## Zea mays LOC100279149 (alanine transaminase) [A0A1D6F1Q8]

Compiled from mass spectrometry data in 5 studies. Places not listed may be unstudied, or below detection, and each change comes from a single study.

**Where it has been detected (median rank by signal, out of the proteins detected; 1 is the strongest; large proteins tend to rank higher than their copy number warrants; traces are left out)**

- leaf | rank 440 of 1500 (3 studies, 340 to 1000)
- root | rank 580 of 2200 (1 study)

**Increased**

- low nitrogen (10% N) vs high nitrogen (100% N) — leaves of popcorn inbred line L80 (low nitrogen use efficiency) at V6 stage — 1.6-fold (n=3)

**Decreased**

- drought (10 days) vs well-watered, in inbred B73 — RuBisCO-depleted leaf extracts of maize inbred B73 — 3.6-fold (n=3)
- PEG osmotic stress vs control in tolerant line — leaves of popcorn maize seedlings of the osmotic-tolerant inbred line 1824-2 — 5.2-fold (n=3)
- PEG osmotic stress vs control in sensitive line — leaves of popcorn maize seedlings of the osmotic-sensitive inbred line 1877-3 — 7.3-fold (n=3)